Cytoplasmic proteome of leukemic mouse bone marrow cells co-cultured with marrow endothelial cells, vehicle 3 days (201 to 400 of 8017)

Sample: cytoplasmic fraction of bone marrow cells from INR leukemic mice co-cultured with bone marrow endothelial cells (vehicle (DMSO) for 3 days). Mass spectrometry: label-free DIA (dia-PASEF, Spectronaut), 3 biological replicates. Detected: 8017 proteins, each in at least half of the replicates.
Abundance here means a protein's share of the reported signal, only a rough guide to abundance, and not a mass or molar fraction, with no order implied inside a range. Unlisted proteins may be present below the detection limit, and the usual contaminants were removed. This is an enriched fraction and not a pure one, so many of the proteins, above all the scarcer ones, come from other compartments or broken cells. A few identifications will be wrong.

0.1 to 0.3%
Anxa3 (Annexin A3); Atic (Bifunctional purine biosynthesis protein ATIC): known location: cytoplasm and cytosol; Capzb (F-actin-capping protein subunit beta): known location: cytoplasm and cytoskeleton; Cct6a (T-complex protein 1 subunit zeta): known location: cytoplasm; Cyrib (CYFIP-related Rac1 interactor B): known location: membrane and mitochondrion; Fkbp1a (Peptidyl-prolyl cis-trans isomerase FKBP1A): known location: cytoplasm and cytosol; Fkbp3 (Peptidyl-prolyl cis-trans isomerase FKBP3): known location: nucleus; Gart (Trifunctional purine biosynthetic protein adenosine-3); Gstm1 (Glutathione S-transferase Mu 1): known location: cytoplasm; Impdh2 (Inosine-5'-monophosphate dehydrogenase 2): known location: cytoplasm and nucleus; Msn (Moesin): known location: cell membrane and cytoplasm; Nap1l1 (Nucleosome assembly protein 1-like 1): known location: nucleus and cytoplasm; Plec (Plectin): known location: cytoplasm and cytoskeleton; Psma5 (Proteasome subunit alpha type-5): known location: cytoplasm and nucleus; Psmb4 (Proteasome subunit beta type-4): known location: cytoplasm and nucleus; Rpl32 (Large ribosomal subunit protein eL32): known location: cytoplasm; Rps10 (Small ribosomal subunit protein eS10): known location: cytoplasm and nucleus; Stip1 (Stress-induced-phosphoprotein 1): known location: cytoplasm and nucleus; Syncrip (Heterogeneous nuclear ribonucleoprotein Q): known location: nucleus and nucleoplasm; Ybx3 (Y-box-binding protein 3): known location: cytoplasm and nucleus.

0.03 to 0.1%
Aacs (Acetoacetyl-CoA synthetase): known location: cytoplasm and cytosol; Aars1 (Alanine--tRNA ligase, cytoplasmic): known location: cytoplasm and nucleus; Abcb6 (ATP-binding cassette sub-family B member 6): known location: cell membrane and mitochondrion; Acat2 (Acetyl-CoA acetyltransferase, cytosolic): known location: cytoplasm and cytosol; Acly (ATP-citrate synthase): known location: cytoplasm and cytosol; Acot7 (Cytosolic acyl coenzyme A thioester hydrolase): known location: cytoplasm and cytosol; Acp1 (Low molecular weight phosphotyrosine protein phosphatase): known location: cytoplasm; Actn4 (Alpha-actinin-4): known location: nucleus and cytoplasm; Adss2 (Adenylosuccinate synthetase isozyme 2): known location: cytoplasm and mitochondrion; Ahsa1 (Activator of 90 kDa heat shock protein ATPase homolog 1): known location: cytoplasm and cytosol; Akr1a1 (Aldo-keto reductase family 1 member A1): known location: cytoplasm and cytosol; Alb (Albumin): known location: secreted; Aldh9a1 (4-trimethylaminobutyraldehyde dehydrogenase): known location: cytoplasm and cytosol; Aldoc (Fructose-bisphosphate aldolase C); Alox12 (Polyunsaturated fatty acid lipoxygenase ALOX12): known location: cytoplasm and cytosol; Anp32a (Acidic leucine-rich nuclear phosphoprotein 32 family member A): known location: nucleus and cytoplasm; Anxa1 (Annexin A1): known location: nucleus and cytoplasm; Anxa4 (Annexin A4): known location: zymogen granule membrane; Anxa5 (Annexin A5); Anxa6 (Annexin A6): known location: cytoplasm and melanosome; Arf1 (ADP-ribosylation factor 1): known location: Golgi and synapse; Arpc2 (Actin-related protein 2/3 complex subunit 2): known location: cytoplasm and cytoskeleton; Atp6v1a (V-type proton ATPase catalytic subunit A): known location: cytoplasm and cytosol; Btf3 (Transcription factor BTF3): known location: cytoplasm and nucleus.
Cad (Multifunctional protein CAD): known location: cytoplasm and nucleus; Cand1 (Cullin-associated NEDD8-dissociated protein 1): known location: cytoplasm and nucleus; Caprin1 (Caprin-1): known location: cytoplasm and cytoplasmic ribonucleoprotein granule; Capza1 (F-actin-capping protein subunit alpha-1): known location: cytoplasm and cytoskeleton; Casp3 (Caspase-3): known location: cytoplasm; Cct5 (T-complex protein 1 subunit epsilon): known location: cytoplasm and cytoskeleton; Cdc37 (Hsp90 co-chaperone Cdc37): known location: cytoplasm; Cndp2 (Cytosolic non-specific dipeptidase): known location: cytoplasm; Cnn3 (Calponin-3); Coro7 (Coronin-7): known location: Golgi and cytoplasmic vesicle; Cotl1 (Coactosin-like protein): known location: cytoplasm and cytoskeleton; Cs (Citrate synthase, mitochondrial): known location: mitochondrion; Cse1l (Exportin-2): known location: cytoplasm and nucleus; Ctsd (Cathepsin D): known location: lysosome and melanosome; Ctsg (Cathepsin G): known location: cell membrane and cytoplasmic granule; Cycs (Cytochrome c, somatic): known location: mitochondrion; Dars1 (Aspartate--tRNA ligase, cytoplasmic): known location: cytoplasm; Ddx17 (Probable ATP-dependent RNA helicase DDX17): known location: nucleus and nucleolus; Ddx39a (ATP-dependent RNA helicase DDX39A): known location: nucleus and cytoplasm; Ddx5 (Probable ATP-dependent RNA helicase DDX5): known location: nucleus and nucleolus; Dhfr (Dihydrofolate reductase): known location: mitochondrion and cytoplasm; Dpysl2 (Dihydropyrimidinase-related protein 2): known location: cytoplasm and cytosol; Eef1b (Elongation factor 1-beta); Eif2s1 (Eukaryotic translation initiation factor 2 subunit 1): known location: cytoplasm and stress granule.
Eif2s3x (Eukaryotic translation initiation factor 2 subunit 3, X-linked): known location: cytoplasm and cytosol; Eif3a (Eukaryotic translation initiation factor 3 subunit A): known location: cytoplasm and cytoskeleton; Eif3b (Eukaryotic translation initiation factor 3 subunit B): known location: cytoplasm and stress granule; Eif3c (Eukaryotic translation initiation factor 3 subunit C): known location: cytoplasm; Eif3f (Eukaryotic translation initiation factor 3 subunit F): known location: cytoplasm; Eprs1 (Bifunctional glutamate/proline--tRNA ligase): known location: cytoplasm and cytosol; Esd (S-formylglutathione hydrolase): known location: cytoplasm and cytoplasmic vesicle; Etf1 (Eukaryotic peptide chain release factor subunit 1): known location: cytoplasm; Fabp5 (Fatty acid-binding protein 5): known location: cytoplasm and nucleus; Farsb (Phenylalanine--tRNA ligase beta subunit): known location: cytoplasm; Fau (Ubiquitin-like FUBI-ribosomal protein eS30 fusion protein): known location: nucleus and cytoplasm; Fdps (Farnesyl pyrophosphate synthase): known location: cytoplasm; Fh (Fumarate hydratase, mitochondrial): known location: mitochondrion and cytoplasm; Fkbp4 (Peptidyl-prolyl cis-trans isomerase FKBP4): known location: cytoplasm and cytosol; G3bp1 (Ras GTPase-activating protein-binding protein 1): known location: cytoplasm and cytosol; Galk1 (Galactokinase); Gars1 (Glycine--tRNA ligase): known location: cytoplasm and mitochondrion; Gmfg (Glia maturation factor gamma); Gnai2 (Guanine nucleotide-binding protein G(i) subunit alpha-2): known location: cytoplasm and cytoskeleton; Gsn (Gelsolin): known location: cytoplasm and cytoskeleton; Gstp1 (Glutathione S-transferase P 1): known location: cytoplasm and mitochondrion; H1-1 (Histone H1.1): known location: nucleus and chromosome; H1-4 (Histone H1.4): known location: nucleus and chromosome; H3c2 (Histone H3.2): known location: nucleus and chromosome.
Hcls1 (Hematopoietic lineage cell-specific protein): known location: mitochondrion; Hint1 (Adenosine 5'-monophosphoramidase HINT1): known location: cytoplasm and nucleus; Hnrnpa1 (Heterogeneous nuclear ribonucleoprotein A1): known location: nucleus and cytoplasm; Hnrnpab (Heterogeneous nuclear ribonucleoprotein A/B): known location: nucleus and cytoplasm; Hnrnph1 (Heterogeneous nuclear ribonucleoprotein H): known location: nucleus and nucleoplasm; Hnrnpu (Heterogeneous nuclear ribonucleoprotein U): known location: nucleus and chromosome; Hprt1 (Hypoxanthine-guanine phosphoribosyltransferase): known location: cytoplasm; Hsp90b1 (Endoplasmin): known location: endoplasmic reticulum and sarcoplasmic reticulum lumen; Hspa1b/Hspa1a (Heat shock 70 kDa protein 1B): known location: cytoplasm and cytoskeleton; Hspe1 (10 kDa heat shock protein, mitochondrial): known location: mitochondrion; Ide (Insulin-degrading enzyme): known location: cytoplasm and cytosol; Idh1 (Isocitrate dehydrogenase [NADP] cytoplasmic): known location: cytoplasm and cytosol; Ipo7 (Importin-7): known location: cytoplasm and nucleus; Iqgap1 (Ras GTPase-activating-like protein IQGAP1): known location: cell membrane and nucleus; Lasp1 (LIM and SH3 domain protein 1): known location: cytoplasm and cell cortex; Mcm2 (DNA replication licensing factor MCM2): known location: nucleus and chromosome; Mcm3 (DNA replication licensing factor MCM3): known location: nucleus and chromosome; Mcm5 (DNA replication licensing factor MCM5): known location: nucleus and chromosome; Mcm6 (DNA replication licensing factor MCM6): known location: nucleus and chromosome; Mcm7 (DNA replication licensing factor MCM7): known location: nucleus and chromosome; Mdh2 (Malate dehydrogenase, mitochondrial): known location: mitochondrion; Mthfd1 (C-1-tetrahydrofolate synthase, cytoplasmic): known location: cytoplasm; Myl12b (Myosin regulatory light chain 12B); Naca (Nascent polypeptide-associated complex subunit alpha, muscle-specific form): known location: cytoplasm and nucleus.
Nampt (Nicotinamide phosphoribosyltransferase): known location: nucleus and cytoplasm; Nans (N-acetylneuraminate-9-phosphate synthase): known location: cytoplasm; Nap1l4 (Nucleosome assembly protein 1-like 4): known location: nucleus and cytoplasm; Nars1 (Asparagine--tRNA ligase, cytoplasmic): known location: cytoplasm; Nudc (Nuclear migration protein nudC): known location: cytoplasm and cytoskeleton; Ola1 (Obg-like ATPase 1): known location: cytoplasm and nucleus; Ostf1 (Osteoclast-stimulating factor 1): known location: cytoplasm; P4hb (Protein disulfide-isomerase): known location: endoplasmic reticulum and melanosome; Paics (Bifunctional phosphoribosylaminoimidazole carboxylase/phosphoribosylaminoimidazole succinocarboxamide synthetase); Pcbp1 (Poly(rC)-binding protein 1): known location: nucleus and cytoplasm; Pcbp2 (Poly(rC)-binding protein 2): known location: nucleus and cytoplasm; Pdcd4 (Programmed cell death protein 4): known location: nucleus and cytoplasm; Pdia3 (Protein disulfide-isomerase A3): known location: endoplasmic reticulum and melanosome; Pfdn2 (Prefoldin subunit 2): known location: nucleus and cytoplasm; Pfkl (ATP-dependent 6-phosphofructokinase, liver type): known location: cytoplasm; Pfkp (ATP-dependent 6-phosphofructokinase, platelet type): known location: cytoplasm; Pnp (Purine nucleoside phosphorylase): known location: cytoplasm; Ppa1 (Inorganic pyrophosphatase): known location: cytoplasm; Ppp2cb (Serine/threonine-protein phosphatase 2A catalytic subunit beta isoform): known location: cytoplasm and nucleus; Prdx5 (Peroxiredoxin-5, mitochondrial): known location: mitochondrion and cytoplasm; Prps1 (Ribose-phosphate pyrophosphokinase 1); Psma2 (Proteasome subunit alpha type-2): known location: cytoplasm and nucleus; Psma3 (Proteasome subunit alpha type-3): known location: cytoplasm and nucleus; Psma4 (Proteasome subunit alpha type-4): known location: cytoplasm and nucleus.
Psma6 (Proteasome subunit alpha type-6): known location: cytoplasm and nucleus; Psmb1 (Proteasome subunit beta type-1): known location: cytoplasm and nucleus; Psmb3 (Proteasome subunit beta type-3): known location: cytoplasm and nucleus; Psmc1 (26S proteasome regulatory subunit 4): known location: cytoplasm and nucleus; Psmc3 (26S proteasome regulatory subunit 6A): known location: cytoplasm and nucleus; Psmc5 (26S proteasome regulatory subunit 8): known location: cytoplasm and nucleus; Psmc6 (26S proteasome regulatory subunit 10B): known location: cytoplasm and nucleus; Psmd11 (26S proteasome non-ATPase regulatory subunit 11); Psmd3 (26S proteasome non-ATPase regulatory subunit 3); Ptbp1 (Polypyrimidine tract-binding protein 1): known location: nucleus; Ptpn6 (Tyrosine-protein phosphatase non-receptor type 6): known location: cytoplasm and nucleus; Pycard (Apoptosis-associated speck-like protein containing a CARD): known location: cytoplasm and inflammasome; Pygb (Glycogen phosphorylase, brain form); Rac1 (Ras-related C3 botulinum toxin substrate 1): known location: cell membrane and melanosome; Ranbp1 (Ran-specific GTPase-activating protein); Rbm3 (RNA-binding protein 3): known location: nucleus and cytoplasm; Rbm39 (RNA-binding protein 39): known location: nucleus; Rhoa (Transforming protein RhoA): known location: cell membrane and cytoplasm; Rnh1 (Ribonuclease inhibitor): known location: cytoplasm and nucleus; Rpl18a (Large ribosomal subunit protein eL20): known location: cytoplasm; Rpl21 (Large ribosomal subunit protein eL21): known location: cytoplasm and cytosol; Rpl29 (Large ribosomal subunit protein eL29): known location: cytoplasm; Rpl30 (Large ribosomal subunit protein eL30): known location: cytoplasm; Rpl34 (Large ribosomal subunit protein eL34): known location: cytoplasm and cytosol.
Rps26 (Small ribosomal subunit protein eS26): known location: cytoplasm and cytosol; Rrm1 (Ribonucleoside-diphosphate reductase large subunit): known location: cytoplasm; Rtn4 (Reticulon-4): known location: endoplasmic reticulum and cell membrane; Ruvbl1 (RuvB-like 1): known location: nucleus and nucleoplasm; Ruvbl2 (RuvB-like 2): known location: nucleus and nucleoplasm; S100a11 (Protein S100-A11): known location: cytoplasm and nucleus; Sars1 (Serine--tRNA ligase, cytoplasmic): known location: cytoplasm and nucleus; Serbp1 (SERPINE1 mRNA-binding protein 1): known location: cytoplasm and nucleus; Sh3bgrl (Adapter Sh3bgrl): known location: cytoplasm and cytosol; Snd1 (Staphylococcal nuclease domain-containing protein 1): known location: cytoplasm and nucleus; Snrnp70 (U1 small nuclear ribonucleoprotein 70 kDa): known location: nucleus and nucleoplasm; Snrpa (U1 small nuclear ribonucleoprotein A): known location: nucleus; Snrpb (Small nuclear ribonucleoprotein-associated protein B): known location: cytoplasm and cytosol; Snrpd1 (Small nuclear ribonucleoprotein Sm D1): known location: cytoplasm and cytosol; Snrpd2 (Small nuclear ribonucleoprotein Sm D2): known location: cytoplasm and cytosol; Snrpg (Small nuclear ribonucleoprotein G): known location: cytoplasm and cytosol; Snx2 (Sorting nexin-2): known location: early endosome membrane and cell projection; Sri (Sorcin): known location: cytoplasm and sarcoplasmic reticulum membrane; Srm (Spermidine synthase); Srsf1 (Serine/arginine-rich splicing factor 1): known location: cytoplasm and nucleus; Srsf3 (Serine/arginine-rich splicing factor 3): known location: nucleus and cytoplasm; Srsf6 (Serine/arginine-rich splicing factor 6): known location: nucleus; Ssb (Lupus La protein homolog): known location: nucleus; St13 (Hsc70-interacting protein): known location: cytoplasm.
Sugt1 (Protein SGT1 homolog): known location: cytoplasm and nucleus; Tek (Angiopoietin-1 receptor): known location: cell membrane and cell junction; Trim28 (Transcription intermediary factor 1-beta): known location: nucleus; Txnl1 (Thioredoxin-like protein 1): known location: cytoplasm and nucleus; Ube2l3 (Ubiquitin-conjugating enzyme E2 L3): known location: nucleus and cytoplasm; Ube2n (Ubiquitin-conjugating enzyme E2 N): known location: nucleus and cytoplasm; Ube2v1 (Ubiquitin-conjugating enzyme E2 variant 1): known location: nucleus; Usp5 (Ubiquitin carboxyl-terminal hydrolase 5): known location: cytoplasm and stress granule; Vars1 (Valine--tRNA ligase); Wdr1 (WD repeat-containing protein 1): known location: cytoplasm and cytoskeleton; Ybx1 (Y-box-binding protein 1): known location: cytoplasm and nucleus; Ywhag (14-3-3 protein gamma): known location: cytoplasm and cytosol.